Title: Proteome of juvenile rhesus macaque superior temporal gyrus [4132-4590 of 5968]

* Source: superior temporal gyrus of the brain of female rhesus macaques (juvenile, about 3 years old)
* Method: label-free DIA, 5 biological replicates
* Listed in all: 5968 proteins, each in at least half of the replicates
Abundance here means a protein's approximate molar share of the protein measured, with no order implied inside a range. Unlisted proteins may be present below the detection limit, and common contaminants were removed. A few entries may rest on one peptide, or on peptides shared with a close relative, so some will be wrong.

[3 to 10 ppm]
* A0A1D5Q043
* A0A1D5Q082
* A0A1D5Q1T3
* A0A1D5Q3I6
* A0A1D5Q3J7
* A0A1D5Q3S8
* A0A1D5Q4D0
* A0A1D5Q5K9
* A0A1D5Q6L7
* A0A1D5Q7P0
* A0A1D5Q7Z2
* A0A1D5Q8L9
* A0A1D5Q9Q0
* A0A1D5QDZ5
* A0A1D5QFA3
* A0A1D5QH53
* A0A1D5QIE6
* A0A1D5QIR6
* A0A1D5QJ95
* A0A1D5QJL0
* A0A1D5QKB4
* A0A1D5QPH9
* A0A1D5QPI7
* A0A1D5QPW8
* A0A1D5QQ67
* A0A1D5QR76
* A0A1D5QRP7
* A0A1D5QS78
* A0A1D5QUD4
* A0A1D5QUE9
* A0A1D5QV47
* A0A1D5QWA3
* A0A1D5QX22
* A0A1D5QZ30
* A0A1D5QZJ3
* A0A1D5QZS0
* A0A1D5R1Z9
* A0A1D5R4E3
* A0A1D5R4N7
* A0A1D5R6B2
* A0A1D5R6Y2
* A0A1D5R8K1
* A0A1D5RAM8
* A0A1D5RBI2
* A0A1D5RBX9
* A0A1D5RCC5
* A0A1D5RI04
* A0A1D5RK01
* AARS2 (Alanine--tRNA ligase)
* ABHD14B (Putative protein-lysine deacylase ABHD14B)
* ACACB (acetyl-CoA carboxylase)
* ACBD3 (Golgi resident protein GCP60)
* ACBD5 (Acyl-CoA-binding domain-containing protein 5)
* ACIN1 (Apoptotic chromatin condensation inducer in the nucleus)
* ACOT8 (Acyl-coenzyme A thioesterase 8)
* ACOX3 (Acyl-coenzyme A oxidase)
* ADAM11 (ADAM metallopeptidase domain 11)
* ADAM15 (ADAM metallopeptidase domain 15)
* ADCY8 (Adenylate cyclase type 8)
* ADSSL1 (Adenylosuccinate synthetase isozyme 1)
* AFG1L (AFG1-like ATPase)
* AGO2 (Protein argonaute-2)
* ANKDD1A (Ankyrin repeat and death domain containing 1A)
* ANKH (ANKH inorganic pyrophosphate transport regulator)
* ANKRD29 (Ankyrin repeat domain 29)
* APIP (Methylthioribulose-1-phosphate dehydratase)
* ARB2A (ARB2 cotranscriptional regulator A)
* ARHGAP33 (Rho GTPase activating protein 33)
* ARMT1 (Sugar phosphate phosphatase)
* ARSA (Arylsulfatase A)
* ARSB (Arylsulfatase B)
* ARVCF (ARVCF delta catenin family member)
* ATL3 (Atlastin GTPase 3)
* ATP2C1 (Calcium-transporting ATPase)
* ATP8A2 (Phospholipid-transporting ATPase)
* BAD (BCL2 associated agonist of cell death)
* BPNT2 (Golgi-resident adenosine 3',5'-bisphosphate 3'-phosphatase)
* BPTF (Bromodomain PHD finger transcription factor)
* C1orf212 (Small integral membrane protein 12)
* C3orf1 (Complex I assembly factor TIMMDC1, mitochondrial)
* C4BPA (C4b-binding protein alpha chain)
* C8H8orf82 (Chromosome 8 C8orf82 homolog)
* CABLES1 (Cdk5 and Abl enzyme substrate 1)
* CAD (Carbamoyl-phosphate synthetase 2, aspartate transcarbamylase, and dihydroorotase)
* CAMK2N2 (Calcium/calmodulin-dependent protein kinase II inhibitor 2)
* CAPS (Calcyphosin)
* CBLN4 (Cerebellin-4)
* CBX3 (Chromobox 3)
* CCDC51 (Coiled-coil domain containing 51)
* CCDC85A (Coiled-coil domain containing 85A)
* CCDC88A (Girdin isoform 2)
* CCSAP (Centriole, cilia and spindle associated protein)
* CD55 (Complement decay-accelerating factor)
* CD82 (Tetraspanin)
* CDC27 (Cell division cycle protein 27 homolog)
* CDH11 (Cadherin 11)
* CELSR2 (Cadherin EGF LAG seven-pass G-type receptor 2)
* CHCHD1 (Coiled-coil-helix-coiled-coil-helix domain containing 1)
* CHN2 (Chimaerin)
* CLDN10 (Claudin)
* CMC1 (COX assembly mitochondrial protein)
* CNOT2 (CCR4-NOT transcription complex subunit 2)
* COG2 (Conserved oligomeric Golgi complex subunit 2)
* COL6A3 (Collagen alpha-3(VI) chain isoform 4)
* COMMD1 (COMM domain-containing protein 1)
* COMMD10 (COMM domain containing 10)
* COMMD7 (COMM domain containing 7)
* COPG2 (Coatomer subunit gamma)
* CPD (Carboxypeptidase D)
* CPEB2 (Cytoplasmic polyadenylation element binding protein 2)
* CRABP1 (Cellular retinoic acid binding protein 1)
* CRHBP (Corticotropin-releasing factor-binding protein)
* CSMD1 (CUB and Sushi multiple domains 1)
* CTNNBL1 (Beta-catenin-like protein 1)
* CYTH2 (Cytohesin-2)
* DCC (Netrin receptor DCC)
* DCN (Decorin)
* DDX46 (Probable ATP-dependent RNA helicase DDX46)
* DENND1A (DENN domain containing 1A)
* DENND4B (DENN domain containing 4B)
* DERL1 (Derlin)
* DIAPH2 (Diaphanous related formin 2)
* DMXL1 (DmX-like protein 1)
* DNAJC13 (DnaJ heat shock protein family (Hsp40) member C13)
* DNAJC30 (DnaJ homolog subfamily C member 30, mitochondrial)
* DNLZ (DNL-type zinc finger)
* DTYMK (Thymidylate kinase)
* DYRK1A (Dual specificity tyrosine-phosphorylation-regulated kinase 1A)
* ECSIT (Evolutionarily conserved signaling intermediate in Toll pathway, mitochondrial)
* EEFSEC (Selenocysteine-specific elongation factor)
* EFEMP1 (EGF-containing fibulin-like extracellular matrix protein 1)
* EGK_00063 (Spondin domain-containing protein)
* EGK_00602 (Cytosolic 5'-nucleotidase 1A)
* EGK_00715 (5-cytosine rRNA methyltransferase NSUN4)
* EGK_02484 (E3 ubiquitin-protein ligase)
* EGK_02521 (GDP-fucose protein O-fucosyltransferase 1)
* EGK_03025 (2-amino-3-ketobutyrate coenzyme A ligase, mitochondrial)
* EGK_03208 (Ethanolamine kinase)
* EGK_04214 (RAS protein activator like 1)
* EGK_04382 (Ankyrin repeat and LEM domain-containing protein 2)
* EGK_04800 (E3 ubiquitin-protein ligase RNF25)
* EGK_05315 (Protein phosphatase 1 regulatory subunit 21)
* EGK_05604 (Large ribosomal subunit protein uL30m)
* EGK_06721 (Teneurin-4)
* EGK_07189 (Protein transport protein sec16)
* EGK_07447 (Protein EHM2)
* EGK_08271 (Smith-Magenis syndrome chromosomal region candidate gene 8 protein)
* EGK_08894 (Beta-2-glycoprotein 1)
* EGK_09583 (Colon cancer-associated protein Mic1)
* EGK_09644 (CUGBP Elav-like family member 4)
* EGK_10016 (lysophospholipase)
* EGK_10484 (Sodium/potassium-transporting ATPase subunit alpha)
* EGK_10584 (Small ribosomal subunit protein uS12m)
* EGK_11636 (Aminomethyltransferase)
* EGK_11809 (Histidine-rich glycoprotein)
* EGK_11815 (Diacylglycerol kinase)
* EGK_13136 (Transcription factor 25)
* EGK_14004 (DUF4097 domain-containing protein)
* EGK_14658 (E3 ubiquitin-protein ligase PPP1R11)
* EGK_14672 (ATP-binding cassette sub-family F member 1)
* EGK_14686 (Valine--tRNA ligase, mitochondrial)
* EGK_16235 (Kynurenine/alpha-aminoadipate aminotransferase, mitochondrial)
* EGK_17385 (Complex I intermediate-associated protein 30, mitochondrial)
* EGK_19093 (Protein kinase domain-containing protein)
* EGK_19558 (Junctional cadherin 5 associated)
* EGK_19777 (ATP-dependent RNA helicase SUPV3L1, mitochondrial)
* EGK_19943 (Uncharacterized protein)
* EGK_20129 (arginyltransferase)
* EHBP1 (EH domain binding protein 1)
* EIF4E2 (Eukaryotic translation initiation factor 4E type 2)
* ELFN1 (Extracellular leucine rich repeat and fibronectin type III domain containing 1)
* ELP3 (Elongator complex protein 3)
* EML2 (Echinoderm microtubule-associated protein-like 2 isoform 1)
* EML4 (Echinoderm microtubule-associated protein-like 4)
* EPM2A (Laforin)
* ERLEC1 (Endoplasmic reticulum lectin)
* F6Q7J4
* F6R7V8
* F6TLR3
* F6TT32
* F6VB85
* F6WK94
* F6X366
* F6YRM1
* F6Z2X9
* F6ZGN9
* F7B2W8
* F7BNM4
* F7C0H2
* F7C4U6
* F7CQE8
* F7EEB8
* F7EFW1 (Ectonucleoside triphosphate diphosphohydrolase 1)
* F7FRI0
* F7GAP2
* F7GXK2
* F7H0S2
* F7H5T4
* F7HDP8
* F7HH64
* F7HLU8
* F7HM20
* F7HP24
* F7HSN0
* F7HTW4
* FAM120B (Constitutive coactivator of peroxisome proliferator-activated receptor gamma)
* FAM160B1 (Protein FAM160B1 isoform a)
* FAM234B (Family with sequence similarity 234 member B)
* FBLL1 (Fibrillarin like 1)
* FBXL15 (F-box/LRR-repeat protein 15)
* FCSK (L-fucose kinase)
* FERRY3 (FERRY endosomal RAB5 effector complex subunit 3)
* FEZ1 (Fasciculation and elongation protein zeta 1)
* FGF2 (Fibroblast growth factor)
* FHL3 (Four and a half LIM domains protein 3)
* FIBP (FGF1 intracellular binding protein)
* FLAD1 (FAD synthase)
* FLRT1 (Leucine-rich repeat transmembrane protein FLRT1)
* FLRT2 (Fibronectin leucine rich transmembrane protein 2)
* FLYWCH2 (FLYWCH family member 2)
* FN1 (Fibronectin)
* FRMD4A (FERM domain containing 4A)
* FRZB (Secreted frizzled-related protein 3)
* FTO (Alpha-ketoglutarate-dependent dioxygenase FTO)
* G3BP1 (Ras GTPase-activating protein-binding protein 1)
* G7MDT7
* G7NEA2
* GADD45GIP1 (Large ribosomal subunit protein mL64)
* GALK1 (Galactokinase)
* GATB (Glutamyl-tRNA(Gln) amidotransferase subunit B, mitochondrial)
* GBA1 (Glucosylceramidase)
* GC (Vitamin D-binding protein)
* GCLM (Glutamate--cysteine ligase regulatory subunit)
* GET1 (Guided entry of tail-anchored proteins factor 1)
* GLB1 (Beta-galactosidase)
* GMPR (GMP reductase)
* GOLGA7 (Golgin subfamily A member 7)
* GPNMB (Transmembrane glycoprotein NMB)
* GRIP1 (Glutamate receptor interacting protein 1)
* GRK5 (G protein-coupled receptor kinase)
* GSG1L (Germ cell-specific gene 1-like protein)
* H9ENN3
* H9EPQ2
* H9H2M7
* H9Z3K0
* HAGHL (Hydroxyacylglutathione hydrolase like)
* HBS1L (HBS1-like protein)
* HCLS1 (Hematopoietic lineage cell-specific protein)
* HECTD4 (HECT domain E3 ubiquitin protein ligase 4)
* HID1 (HID1 domain containing)
* HIP1R (Huntingtin-interacting protein 1-related protein)
* HMGA1 (High mobility group protein HMG-I/HMG-Y)
* HOMER2 (Homer scaffold protein 2)
* HOOK1 (Hook microtubule tethering protein 1)
* HPX (Hemopexin)
* HSPA1L (Heat shock 70 kDa protein 1-like)
* HSPB6 (Heat shock protein beta-6)
* HSPB8 (Heat shock protein beta-8)
* I0FNW0
* ICA1L (Islet cell autoantigen 1 like)
* IGFBP2 (Insulin-like growth factor-binding protein 2)
* IGSF3 (Immunoglobulin superfamily member 3)
* IL1RAPL1 (Interleukin-1 receptor accessory protein-like 1)
* ILK (Scaffold protein ILK)
* IRS2 (Insulin receptor substrate 2)
* ISLR2 (Immunoglobulin superfamily containing leucine-rich repeat protein 2)
* JPH3 (Junctophilin)
* KCNJ6 (G protein-activated inward rectifier potassium channel 2)
* KIAA1191 (Putative monooxygenase p33MONOX)
* KIF21B (Kinesin family member 21B)
* KMT2C (Histone-lysine N-methyltransferase 2C)
* KSR1 (Kinase suppressor of ras 1)
* LACTB (Serine beta-lactamase-like protein LACTB, mitochondrial)
* LAMC3 (Laminin subunit gamma-3)
* LARS2 (leucine--tRNA ligase)
* LCLAT1 (Lysocardiolipin acyltransferase 1)
* LCP1 (Lymphocyte cytosolic protein 1)
* LGALS3 (Galectin)
* LOC712324 (COMM domain containing 4)
* LPGAT1 (Lysophosphatidylglycerol acyltransferase 1)
* LRFN3 (Leucine-rich repeat and fibronectin type-III domain-containing protein 3)
* LRFN4 (Leucine-rich repeat and fibronectin type-III domain-containing protein 4)
* LRPAP1 (LDL receptor related protein associated protein 1)
* LRRTM1 (Leucine rich repeat transmembrane neuronal 1)
* LRRTM4 (Leucine rich repeat transmembrane neuronal 4)
* LRSAM1 (E3 ubiquitin-protein ligase LRSAM1)
* LTN1 (E3 ubiquitin-protein ligase listerin)
* LYRM9 (LYR motif containing 9)
* Mamu-B (B protein)
* MARK4 (non-specific serine/threonine protein kinase)
* MEF2C (Myocyte enhancer factor 2C)
* MEIKIN (Long-chain-fatty-acid--CoA ligase)
* MGRN1 (E3 ubiquitin-protein ligase)
* MIA3 (Transport and Golgi organization protein 1 homolog)
* MIOS (GATOR2 complex protein MIOS)
* MMAA (Metabolism of cobalamin associated A)
* MMGT1 (Membrane magnesium transporter)
* MOAP1 (Modulator of apoptosis 1)
* MRPL14 (Large ribosomal subunit protein uL14m)
* MRPL4 (Large ribosomal subunit protein uL4m)
* MRPL47 (Large ribosomal subunit protein uL29m)
* MRPS15 (Small ribosomal subunit protein uS15m)
* MRPS31 (Small ribosomal subunit protein mS31)
* MRPS9 (Small ribosomal subunit protein uS9m)
* MRTFA (Myocardin related transcription factor A)
* MT1E (Metallothionein)
* MTA1 (Metastasis associated 1)
* MVK (Mevalonate kinase)
* MYCBP2 (E3 ubiquitin-protein ligase MYCBP2)
* MYO1C (Unconventional myosin-Ic)
* NACC1 (Nucleus accumbens associated 1)
* NAT10 (RNA cytidine acetyltransferase)
* NDUFA3 (NADH dehydrogenase [ubiquinone] 1 alpha subcomplex subunit 3)
* NDUFAF7 (Protein arginine methyltransferase NDUFAF7)
* NECTIN2 (Nectin cell adhesion molecule 2)
* NFIA (Nuclear factor 1)
* NME7 (NME/NM23 family member 7)
* NOCT (Nocturnin)
* NRXN2 (Neurexin-2-beta isoform beta)
* NUP188 (Nucleoporin NUP188)
* NUP210 (Nucleoporin 210)
* NUP43 (Nucleoporin 43)
* NUP50 (Nuclear pore complex protein Nup50)
* NUP98 (Nuclear pore complex protein Nup98-Nup96)
* OGFOD3 (2-oxoglutarate and iron-dependent oxygenase domain-containing protein 3)
* OGFR (Opioid growth factor receptor)
* OGN (Mimecan)
* OPHN1 (Oligophrenin-1)
* OSBPL9 (Oxysterol-binding protein)
* P2RX7 (P2X purinoceptor)
* PAAF1 (Proteasomal ATPase associated factor 1)
* PAOX (Peroxisomal N(1)-acetyl-spermine/spermidine oxidase)
* PAPSS1 (Bifunctional 3'-phosphoadenosine 5'-phosphosulfate synthase 1)
* PDE1C (Phosphodiesterase)
* PDPR (Pyruvate dehydrogenase phosphatase regulatory subunit, mitochondrial)
* PDXDC1 (Pyridoxal-dependent decarboxylase domain-containing protein 1)
* PDZD8 (PDZ domain-containing protein 8)
* PGS1 (CDP-diacylglycerol--glycerol-3-phosphate 3-phosphatidyltransferase)
* PHACTR3 (Phosphatase and actin regulator)
* PHYHD1 (Phytanoyl-CoA dioxygenase domain-containing protein 1)
* PIGK (GPI-anchor transamidase)
* PIP4P2 (Phosphatidylinositol-4,5-bisphosphate 4-phosphatase)
* PLCB4 (1-phosphatidylinositol 4,5-bisphosphate phosphodiesterase)
* PLCL1 (Phosphoinositide phospholipase C)
* PLEKHB1 (Pleckstrin homology domain containing B1)
* PLS1 (Plastin 1)
* PLSCR4 (Phospholipid scramblase)
* PLXDC1 (Plexin domain containing 1)
* PNMA5 (PNMA family member 5)
* PNN (Pinin)
* PNPLA8 (Calcium-independent phospholipase A2-gamma)
* POLR2L (DNA-directed RNA polymerases I, II, and III subunit RPABC5)
* POMK (Protein O-mannose kinase)
* PPM1G (protein-serine/threonine phosphatase)
* PRKAG1 (5'-AMP-activated protein kinase subunit gamma-1)
* PRKAG2 (Protein kinase AMP-activated non-catalytic subunit gamma 2)
* PRODH (Proline dehydrogenase)
* PRPF40A (Pre-mRNA-processing factor 40 homolog A)
* PRRC2A (Protein PRRC2A)
* PTBP1 (Polypyrimidine tract-binding protein 1)
* PTPMT1 (Phosphatidylglycerophosphatase and protein-tyrosine phosphatase 1)
* PTPN3 (Tyrosine-protein phosphatase non-receptor type)
* PTPRT (protein-tyrosine-phosphatase)
* RAB11FIP2 (Rab11 family-interacting protein 2)
* RAB9B (small monomeric GTPase)
* RABEPK (Rab9 effector protein with kelch motifs)
* RAD54L2 (Helicase ARIP4)
* RAP2C (Ras-related protein Rap-2)
* RAPGEF5 (Rap guanine nucleotide exchange factor 5)
* RAPH1 (Ras association (RalGDS/AF-6) and pleckstrin homology domains 1)
* RB1CC1 (RB1-inducible coiled-coil protein 1)
* RBM17 (Splicing factor 45)
* RDH5 (Biogenesis of lysosome-related organelles complex 1 subunit 1)
* REEP6 (Receptor expression-enhancing protein)
* RIC8A (Synembryn)
* RIMS2 (Regulating synaptic membrane exocytosis 2)
* RIOX1 (Bifunctional lysine-specific demethylase and histidyl-hydroxylase)
* RNF214 (RING finger protein 214)
* ROBO2 (Roundabout guidance receptor 2)
* RPIA (Ribose-5-phosphate isomerase)
* RWDD3 (RWD domain containing 3)
* SEC14L1 (SEC14-like protein 1)
* SEC61G (Protein transport protein Sec61 subunit gamma)
* SERAC1 (Protein SERAC1)
* SERPINB6 (Serpin B6)
* SIDT1 (SID1 transmembrane family member 1)
* SIK3 (Serine/threonine-protein kinase SIK3)
* SLC23A2 (Solute carrier family 23 member 2)
* SLC39A12 (Zinc transporter ZIP12)
* SLC4A8 (Anion exchange protein)
* SLC5A3 (Sodium/myo-inositol cotransporter)
* SLC6A9 (Sodium- and chloride-dependent glycine transporter 1)
* SMARCA2 (SWI/SNF related, matrix associated, actin dependent regulator of chromatin, subfamily a, member 2)
* SMARCC2 (SWI/SNF related, matrix associated, actin dependent regulator of chromatin subfamily c member 2)
* SNAP47 (Synaptosomal-associated protein 47)
* SNTB1 (Beta-1-syntrophin)
* SNW1 (SNW domain-containing protein 1)
* SNX17 (Sorting nexin-17)
* SNX32 (Sorting nexin)
* SPARC (SPARC)
* SPART (Spartin)
* SPATA2 (Spermatogenesis-associated protein 2)
* SPOCK2 (Testican-2)
* SPON1 (Spondin-1)
* SRSF6 (Serine and arginine rich splicing factor 6)
* SSBP3 (Single stranded DNA binding protein 3)
* SSH3 (protein-serine/threonine phosphatase)
* SSPN (Sarcospan)
* STK25 (non-specific serine/threonine protein kinase)
* STRBP (Spermatid perinuclear RNA-binding protein)
* STX5 (Syntaxin-5)
* SURF1 (SURF1-like protein)
* SYNDIG1 (Synapse differentiation-inducing gene protein 1)
* TAB3 (TGF-beta activated kinase 1 (MAP3K7) binding protein 3)
* TACO1 (Translational activator of cytochrome c oxidase 1)
* TAFA1 (Protein FAM19A1)
* TBC1D10A (TBC1 domain family member 10A)
* TBC1D23 (TBC1 domain family member 23)
* TBC1D25 (TBC1 domain family member 25)
* TBC1D5 (TBC1 domain family member 5)
* TBC1D9B (TBC1 domain family member 9B)
* TBCK (TBC1 domain containing kinase)
* TCERG1 (Transcription elongation regulator 1)
* TECPR2 (Tectonin beta-propeller repeat containing 2)
* TGM2 (Protein-glutamine gamma-glutamyltransferase 2)
* THUMPD1 (THUMP domain-containing protein 1)
* TIA1 (TIA1 cytotoxic granule associated RNA binding protein)
* TMEM59L (Transmembrane protein 59 like)
* TMEM63C (Transmembrane protein 63C)
* TP53BP2 (Tumor protein p53 binding protein 2)
* TRAF3 (TNF receptor-associated factor)
* TRAPPC11 (Trafficking protein particle complex subunit 11)
* TRAPPC14 (Trafficking protein particle complex subunit 14)
* TRAPPC2 (Trafficking protein particle complex subunit 2)
* TRAPPC9 (Trafficking protein particle complex subunit 9)
* TRUB1 (Pseudouridylate synthase TRUB1)
* TSSC4 (U5 small nuclear ribonucleoprotein TSSC4)
* TTBK1 (non-specific serine/threonine protein kinase)
* TTC15 (Trafficking protein particle complex subunit 12)
* TYRO3 (Tyrosine-protein kinase receptor TYRO3)
* UBA5 (Ubiquitin-like modifier-activating enzyme 5)
* UBE2Q1 (E2 ubiquitin-conjugating enzyme)
* UBE2Q2 (F-box only protein 22 isoform a)
* UBR3 (E3 ubiquitin-protein ligase)
* UCK1 (Uridine-cytidine kinase)
* ULK3 (Serine/threonine-protein kinase ULK3)
* UNC13C (Protein unc-13 homolog C)
* USP32 (Ubiquitin carboxyl-terminal hydrolase 32)
* USP47 (Ubiquitin carboxyl-terminal hydrolase 47)
* VAMP4 (Vesicle-associated membrane protein 4)
* VSTM2L (V-set and transmembrane domain-containing protein 2-like protein)
* VTN (Vitronectin)
* WDR45 (WD repeat domain phosphoinositide-interacting protein 4)
* WLS (Wnt ligand secretion mediator)
* YME1L1 (ATP-dependent zinc metalloprotease YME1L1)
* YPEL5 (Protein yippee-like)
* ZER1 (Protein zer-1 homolog)
* ZFAND5 (AN1-type zinc finger protein 5)
* ZMPSTE24 (CAAX prenyl protease)